== hscA – Chaperone protein HscA homolog, Pseudomonas aeruginosa ==

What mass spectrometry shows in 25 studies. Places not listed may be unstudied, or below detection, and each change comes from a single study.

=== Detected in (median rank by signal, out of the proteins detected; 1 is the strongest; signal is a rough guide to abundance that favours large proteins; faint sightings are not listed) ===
cultured cells (Pseudomonas aeruginosa with Pseudomonas phage phiKZ) | rank 380 of 3000 (2 studies, 300 to 460)
cultured cells | rank 640 of 2600 (21 studies, middle half 400 to 900)
cultured cells (Pseudomonas aeruginosa with Pseudomonas phage WCHPA-P1) | rank 780 of 3400 (1 study)
intracellular in epithelial cells (Pseudomonas aeruginosa with Homo sapiens) | rank 1300 of 4200 (1 study)

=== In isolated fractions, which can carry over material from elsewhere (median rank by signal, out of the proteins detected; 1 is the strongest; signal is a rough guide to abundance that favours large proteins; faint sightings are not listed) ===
cultured cells, soluble fraction | rank 650 of 2200 (1 study)

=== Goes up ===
nutrient-replete growth vs 48 h nitrogen starvation — Pseudomonas aeruginosa UCBPP-PA14 cells in MOPS minimal medium — 2.8x (n=4)

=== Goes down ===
carbenicillin (4 h) vs untreated 4 h control — Pseudomonas aeruginosa clinical isolate LESB58 grown in cation-adjusted Mueller-Hinton broth — 1.5x (n=4)
6 h vs 1 h of growth — Pseudomonas aeruginosa PA14 liquid cultures — 1.7x (n=4)